== Effect of a BTB-domain mutation on Zbtb2 interaction partners in mouse TNG-A embryonic stem cells ==

Zbtb2 contains an N-terminal BTB/POZ domain, which often mediates protein–protein contacts, followed by four zinc fingers. AVI-tagged Zbtb2 with a mutated BTB domain was compared with intact AVI-tagged Zbtb2. Both were expressed in TNG-A embryonic stem cells lacking endogenous Zbtb2 and Zbtb25 and captured on streptavidin from nuclear lysates.

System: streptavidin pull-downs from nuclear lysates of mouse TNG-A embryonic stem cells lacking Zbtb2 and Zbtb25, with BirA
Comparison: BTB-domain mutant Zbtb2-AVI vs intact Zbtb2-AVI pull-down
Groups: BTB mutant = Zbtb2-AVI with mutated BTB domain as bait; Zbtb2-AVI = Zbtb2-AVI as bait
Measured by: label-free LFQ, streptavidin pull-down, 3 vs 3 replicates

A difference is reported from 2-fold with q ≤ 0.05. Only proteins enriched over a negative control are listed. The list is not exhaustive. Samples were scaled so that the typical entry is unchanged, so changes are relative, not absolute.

Of 81 proteins tested, none was higher and 4 lower in “BTB mutant” than in “Zbtb2-AVI”.

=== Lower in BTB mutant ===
Hira – Protein HIRA: 58x, 3/3 agree
Ubn2 – Ubinuclein-2: 33x, 3/3 agree

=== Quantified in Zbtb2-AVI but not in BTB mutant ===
Asf1a – Histone chaperone ASF1A: 3/3 replicates
Ubn1 – Ubinuclein-1: 3/3 replicates

The listed losses all belong to the HIRA histone H3.3 chaperone complex: Hira, Ubn1, Ubn2 and Asf1a. The mutant bait itself was recovered at lower levels than the intact bait, but the loss of Hira and Ubn2 is much larger than that difference. Zinc finger mutants with similarly reduced bait did not show this loss.